HSD3B2, 3 beta-hydroxysteroid dehydrogenase/Delta 5-->4-isomerase type 2 in Homo sapiens [P26439]

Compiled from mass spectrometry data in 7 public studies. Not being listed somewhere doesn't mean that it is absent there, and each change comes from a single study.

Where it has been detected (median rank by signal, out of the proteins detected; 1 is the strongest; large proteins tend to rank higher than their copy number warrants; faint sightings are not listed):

  granulosa cells — no. 24 of 5200 (2 studies, 12 to 35)
  adrenal gland — no. 26 of 6300 (3 studies, 13 to 49)
  placenta — no. 130 of 2500 (1 study)
  colorectal cancer organoids — no. 4200 of 6200 (1 study)
  placenta barrier model — no. 4900 of 7000 (1 study)

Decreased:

  adrenocortical tumour vs normal adrenal tissue — adrenal gland tissue from children — 8.3x (n=32)
  interferon gamma (600 ng/ml, 48 h) vs DMSO vehicle control — colorectal cancer patient-derived organoid cells expanded in culture — 3.7x (n=3)